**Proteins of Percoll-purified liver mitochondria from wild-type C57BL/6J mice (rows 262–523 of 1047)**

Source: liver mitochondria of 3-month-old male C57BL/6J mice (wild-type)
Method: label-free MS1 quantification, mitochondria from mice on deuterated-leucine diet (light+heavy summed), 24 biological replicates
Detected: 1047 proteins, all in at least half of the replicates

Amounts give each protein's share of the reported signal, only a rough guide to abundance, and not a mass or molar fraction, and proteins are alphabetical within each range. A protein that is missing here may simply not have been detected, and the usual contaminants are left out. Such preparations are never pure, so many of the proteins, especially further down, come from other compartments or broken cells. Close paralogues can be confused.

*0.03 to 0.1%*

| symbol | accession | usual location |
| --- | --- | --- |
| Abat | P61922 | mitochondrion |
| Acbd5 | Q5XG73 | peroxisome |
| Acly | Q91V92 | cytoplasm and cytosol |
| Aldh9a1 | Q9JLJ2 | cytoplasm and cytosol |
| Atp5me | Q06185 | mitochondrion |
| Cyp2c29 | Q64458 | endoplasmic reticulum and microsome membrane |
| Echdc2 | Q3TLP5 | mitochondrion |
| Esd | Q9R0P3 | cytoplasm and cytoplasmic vesicle |
| Fah | P35505 |  |
| Gatd3 | Q9D172 | mitochondrion |
| Gm4952 | Q5FW57 | mitochondrion |
| Haao | Q78JT3 | cytoplasm and cytosol |
| Hibch | Q8QZS1 | mitochondrion |
| Hint2 | Q9D0S9 | mitochondrion |
| Hsd11b1 | P50172 | endoplasmic reticulum |
| Lap3 | Q9CPY7 | cytoplasm |
| Lonp1 | Q8CGK3 | mitochondrion |
| Me1 | P06801 | cytoplasm |
| Ndrg2 | Q9QYG0 | cytoplasm and perinuclear region |
| Ndufa10 | Q99LC3 | mitochondrion |
| Ndufs3 | Q9DCT2 | mitochondrion |
| Nnt | Q61941 | mitochondrion |
| Pbld2 | Q9CXN7 |  |
| Pccb | Q99MN9 | mitochondrion |
| Pdia4 | P08003 | endoplasmic reticulum and melanosome |
| Rpl13a | P19253 | cytoplasm |
| Rpl23 | P62830 | cytoplasm |
| Rpl23a | P62751 | cytoplasm and nucleus |
| Rpl27 | P61358 | cytoplasm and cytosol |
| Rpl3 | P27659 | nucleus and nucleolus |
| Rplp2 | P99027 |  |
| Slc25a10 | Q9QZD8 | mitochondrion |
| Slc25a4 | P48962 | mitochondrion and membrane |
| Tf | Q921I1 | secreted |
| Tmem135 | Q9CYV5 | mitochondrion and peroxisome |
| Tmt1b | Q9DD20 | endoplasmic reticulum and lipid droplet |
| Tpi1 | P17751 | cytoplasm |
| Tubb4b | P68372 | cytoplasm and cytoskeleton |
| Uqcrb | Q9D855 | mitochondrion |
| Uqcrfs1 | Q9CR68 | mitochondrion |
| Vdac3 | Q60931 | mitochondrion and membrane |

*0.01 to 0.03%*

| symbol | accession | usual location |
| --- | --- | --- |
| Aadat | Q9WVM8 | mitochondrion |
| Acad8 | Q9D7B6 | mitochondrion |
| Acadsb | Q9DBL1 | mitochondrion |
| Acat2 | Q8CAY6 | cytoplasm and cytosol |
| Acnat1 | A2AKK5 | peroxisome |
| Aco1 | P28271 | cytoplasm and cytosol |
| Acot13 | Q9CQR4 | cytoplasm and cytosol |
| Acot8 | P58137 | peroxisome |
| Acox3 | Q9EPL9 | peroxisome |
| Acsm3 | Q3UNX5 | mitochondrion |
| Acsm5 | Q8BGA8 | mitochondrion |
| Adh5 | P28474 | cytoplasm |
| Adk | P55264 | nucleus and cytoplasm |
| Akr1a1 | Q9JII6 | cytoplasm and cytosol |
| Aldh1b1 | Q9CZS1 | mitochondrion |
| Aldh5a1 | Q8BWF0 | mitochondrion |
| Aldh8a1 | Q8BH00 | cytoplasm |
| Anxa6 | P14824 | cytoplasm and melanosome |
| Apoa1 | Q00623 | secreted |
| Aspdh | Q9DCQ2 |  |
| Atad1 | Q9D5T0 | mitochondrion and peroxisome |
| Atad3a | Q925I1 | mitochondrion |
| Atp1b1 | P14094 | cell membrane and apical cell membrane |
| Atp2a2 | O55143 | endoplasmic reticulum and sarcoplasmic reticulum membrane |
| Atp5mf | P56135 | mitochondrion |
| Atp5mj | P56379 | mitochondrion |
| Atp5pf | P97450 | mitochondrion |
| Bag4 | Q8CI61 | cytoplasm |
| Bckdha | P50136 | mitochondrion |
| Bckdhb | Q6P3A8 | mitochondrion |
| Cad | B2RQC6 | cytoplasm and nucleus |
| Canx | P35564 | endoplasmic reticulum and mitochondrion |
| Cbr4 | Q91VT4 | mitochondrion |
| Cers2 | Q924Z4 | endoplasmic reticulum |
| Ces1 | Q8VCC2 | endoplasmic reticulum and cytoplasm |
| Ces3b | Q8VCU1 | endoplasmic reticulum |
| Chchd3 | Q9CRB9 | mitochondrion and cytoplasm |
| Cmbl | Q8R1G2 | cytoplasm and cytosol |
| Comt | O88587 | cytoplasm and cell membrane |
| Coq8a | Q60936 | mitochondrion |
| Cox6a1 | P43024 | mitochondrion |
| Cpox | P36552 | mitochondrion |
| Crat | P47934 | endoplasmic reticulum and peroxisome |
| Cryz | P47199 | cytoplasm |
| Cyp2c40 | P56657 | endoplasmic reticulum and microsome membrane |
| Cyp2c54 | Q6XVG2 | endoplasmic reticulum and microsome membrane |
| Cyp2d9 | P11714 | endoplasmic reticulum and microsome membrane |
| Cyp2j5 | O54749 | endoplasmic reticulum and microsome membrane |
| Dbt | P53395 | mitochondrion |
| Ddost | O54734 | endoplasmic reticulum |
| Ddt | O35215 | cytoplasm |
| Dhrs1 | Q99L04 | endoplasmic reticulum |
| Echdc3 | Q9D7J9 | mitochondrion |
| Eef2 | P58252 | cytoplasm and nucleus |
| Ethe1 | Q9DCM0 | cytoplasm and nucleus |
| Fdps | Q920E5 | cytoplasm |
| Fga | E9PV24 | secreted |
| Ftcd | Q91XD4 | cytoplasm and cytoskeleton |
| G6pc1 | P35576 | endoplasmic reticulum |
| Ganab | Q8BHN3 | endoplasmic reticulum and Golgi |
| Gcat | O88986 | mitochondrion and nucleus |
| Gcsh | Q91WK5 | mitochondrion |
| Gdi2 | Q61598 | cytoplasm and membrane |
| Gldc | Q91W43 | mitochondrion |
| Glo1 | Q9CPU0 |  |
| Got1 | P05201 | cytoplasm |
| Gpam | Q61586 | mitochondrion |
| Gpd2 | Q64521 | mitochondrion |
| Gpt2 | Q8BGT5 |  |
| Grhpr | Q91Z53 |  |
| Grpel1 | Q99LP6 | mitochondrion |
| Gstt1 | Q64471 | cytoplasm and nucleus |
| Gulo | P58710 | microsome membrane and endoplasmic reticulum |
| Hebp1 | Q9R257 | cytoplasm |
| Hgd | O09173 |  |
| Hsd17b13 | Q8VCR2 | lipid droplet and endoplasmic reticulum |
| Hsd3b3 | P26150 | endoplasmic reticulum and mitochondrion |
| Hsp90ab1 | P11499 | cytoplasm and melanosome |
| Hyou1 | Q9JKR6 | endoplasmic reticulum |
| Iars2 | Q8BIJ6 | mitochondrion |
| Isoc2a | P85094 | cytoplasm and nucleus |
| Lactb | Q9EP89 | mitochondrion |
| Lamp2 | P17047 | lysosome and endosome membrane |
| Ldhd | Q7TNG8 | mitochondrion |
| Letm1 | Q9Z2I0 | mitochondrion |
| Lgals9 | O08573 | cytoplasm and nucleus |
| Lman1 | Q9D0F3 | endoplasmic reticulum and Golgi |
| Lrrc59 | Q922Q8 | microsome membrane and endoplasmic reticulum |
| Mat1a | Q91X83 |  |
| Mccc2 | Q3ULD5 | mitochondrion |
| Mettl26 | Q9DCS2 |  |
| Mlycd | Q99J39 | cytoplasm and mitochondrion |
| Mpst | Q99J99 | cytoplasm and mitochondrion |
| Mrpl12 | Q9DB15 | mitochondrion |
| Msra | Q9D6Y7 | mitochondrion and cytoplasm |
| Mthfd1 | Q922D8 | cytoplasm |
| Mup20 | Q5FW60 | secreted |
| Nadk2 | Q8C5H8 | mitochondrion |
| Nat8f2 | Q8CHQ9 | membrane |
| Ncl | P09405 | nucleus and nucleolus |
| Ndufa12 | Q7TMF3 | mitochondrion |
| Ndufa13 | Q9ERS2 | mitochondrion and nucleus |
| Ndufa4 | Q62425 | mitochondrion |
| Ndufa5 | Q9CPP6 | mitochondrion |
| Ndufa9 | Q9DC69 | mitochondrion |
| Ndufb10 | Q9DCS9 | mitochondrion |
| Ndufb3 | Q9CQZ6 | mitochondrion |
| Ndufb4 | Q9CQC7 | mitochondrion |
| Ndufb7 | Q9CR61 | mitochondrion |
| Ndufb8 | Q9D6J5 | mitochondrion |
| Ndufb9 | Q9CQJ8 | mitochondrion |
| Ndufc2 | Q9CQ54 | mitochondrion |
| Ndufs6 | P52503 | mitochondrion |
| Ndufs7 | Q9DC70 | mitochondrion |
| Ndufv2 | Q9D6J6 | mitochondrion |
| Nherf1 | P70441 | cytoplasm and apical cell membrane |
| Nit2 | Q9JHW2 | cytoplasm |
| Nme2 | Q01768 | cytoplasm and cell projection |
| Pafah2 | Q8VDG7 | cytoplasm and membrane |
| Pah | P16331 |  |
| Pbld1 | Q9DCG6 |  |
| Pdia6 | Q922R8 | endoplasmic reticulum and cell membrane |
| Pebp1 | P70296 | cytoplasm |
| Pex1 | Q5BL07 | cytoplasm and cytosol |
| Pex11a | Q9Z211 | peroxisome |
| Pex5 | O09012 | cytoplasm and cytosol |
| Pex6 | Q99LC9 | cytoplasm and cytosol |
| Pfn1 | P62962 | cytoplasm and cytoskeleton |
| Pgm1 | Q9D0F9 | cytoplasm |
| Pon1 | P52430 | secreted and extracellular space |
| Por | P37040 | endoplasmic reticulum |
| Ppib | P24369 | endoplasmic reticulum and melanosome |
| Prdx4 | O08807 | cytoplasm and endoplasmic reticulum |
| Prodh | Q9WU79 | mitochondrion |
| Q91V76 | Q91V76 | nucleus and cytoplasm |
| Qdpr | Q8BVI4 |  |
| Rab14 | Q91V41 | recycling endosome and early endosome membrane |
| Rab6a/Rab6b | P35279 | Golgi and cytoplasmic vesicle |
| Rab7a | P51150 | cytoplasmic vesicle and phagosome membrane |
| Rack1 | P68040 | cell membrane and cytoplasm |
| Rpl11 | Q9CXW4 | nucleus and nucleolus |
| Rpl14 | Q9CR57 | cytoplasm |
| Rpl17 | Q9CPR4 | cytoplasm |
| Rpl18 | P35980 | cytoplasm and cytosol |
| Rpl18a | P62717 | cytoplasm |
| Rpl22 | P67984 | cytoplasm |
| Rpl24 | Q8BP67 | cytoplasm |
| Rpl34 | Q9D1R9 | cytoplasm and cytosol |
| Rpl35 | Q6ZWV7 | cytoplasm |
| Rpl4 | Q9D8E6 | cytoplasm |
| Rpl6 | P47911 | cytoplasm and cytosol |
| Rpl7 | P14148 | cytoplasm |
| Rpl9 | P51410 | cytoplasm |
| Rplp1 | P47955 |  |
| Rps13 | P62301 | cytoplasm and nucleus |
| Rps16 | P14131 | cytoplasm and nucleus |
| Rps18 | P62270 | cytoplasm |
| Rps2 | P25444 | cytoplasm and nucleus |
| Rps25 | P62852 | cytoplasm |
| Rps27a/Uba52/Ubb/… | P62983 | cytoplasm and nucleus |
| Rps3 | P62908 | cytoplasm and nucleus |
| Rps3a | P97351 | cytoplasm and nucleus |
| Rps4x | P62702 | cytoplasm and nucleus |
| Rps6 | P62754 | cytoplasm and nucleus |
| Rps8 | P62242 | cytoplasm and membrane |
| Rps9 | Q6ZWN5 | cytoplasm and nucleus |
| Rpsa | P14206 | cell membrane and cytoplasm |
| Sec14l2 | Q99J08 | cytoplasm and nucleus |
| Serpina3k | P07759 | secreted |
| Slc10a1 | O08705 | cell membrane |
| Slc25a1 | Q8JZU2 | mitochondrion |
| Slc25a11 | Q9CR62 | mitochondrion |
| Slc25a22 | Q9D6M3 | mitochondrion |
| Snd1 | Q78PY7 | cytoplasm and nucleus |
| Sqor | Q9R112 | mitochondrion |
| Ssr1 | Q9CY50 | endoplasmic reticulum |
| Ssr4 | Q62186 | endoplasmic reticulum |
| Synj2bp | Q9D6K5 | mitochondrion and cytoplasm |
| Timm13 | P62075 | mitochondrion |
| Timm8a1 | Q9WVA2 | mitochondrion |
| Timm9 | Q9WV98 | mitochondrion |
| Tmed10 | Q9D1D4 | endoplasmic reticulum and Golgi |
| Tmem205 | Q91XE8 | membrane |
| Trap1 | Q9CQN1 | mitochondrion |
| Txn | P10639 | nucleus and cytoplasm |
| Ugp2 | Q91ZJ5 | cytoplasm |
| Ugt2a3 | Q8BWQ1 | membrane |
| Ugt3a2 | Q8JZZ0 | membrane |
| Vcp | Q01853 | cytoplasm and cytosol |
| Ywhaz | P63101 | cytoplasm and melanosome |

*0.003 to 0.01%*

| gene name | accession | usual location |
| --- | --- | --- |
| Blvrb | Q923D2 | cytoplasm |
| C3 | P01027 | secreted and cell surface |
| Cfl1 | P18760 | nucleus and cytoplasm |
| Clip1 | Q922J3 | cytoplasm and cytoskeleton |
| Cyp3a13 | Q64464 | endoplasmic reticulum and microsome membrane |
| Dhrs7b | Q99J47 | endoplasmic reticulum |
| Dpys | Q9EQF5 |  |
| Ebp | P70245 | endoplasmic reticulum and nucleus |
| Egfr | Q01279 | cell membrane and endoplasmic reticulum |
| Eif5a/Eif5a2 | P63242 | cytoplasm and nucleus |
| Fech | P22315 | mitochondrion |
| Glrx5 | Q80Y14 | mitochondrion |
| Gys2 | Q8VCB3 |  |
| Hdhd3 | Q9CYW4 |  |
| Ide | Q9JHR7 | cytoplasm and cytosol |
| Lypla1 | P97823 | cytoplasm and cell membrane |
| Mup3 | P04939 | secreted |
| Ndufa6 | Q9CQZ5 | mitochondrion |
| Ndufs5 | Q99LY9 | mitochondrion |
| Opa1 | P58281 | mitochondrion |
| Pcbd1 | P61458 | cytoplasm and nucleus |
| Prdx2 | Q61171 | cytoplasm |
| Qprt | Q91X91 |  |
| Rpl13 | P47963 | cytoplasm |
| Rpl19 | P84099 | cytoplasm |
| Rps24 | P62849 | cytoplasm and nucleus |
| Rps26 | P62855 | cytoplasm and cytosol |
| Rrbp1 | Q99PL5 | endoplasmic reticulum |
| Sfxn1 | Q99JR1 | mitochondrion |
| Slco1b2 | Q9JJL3 | cell membrane |
| Tomm70 | Q9CZW5 | mitochondrion |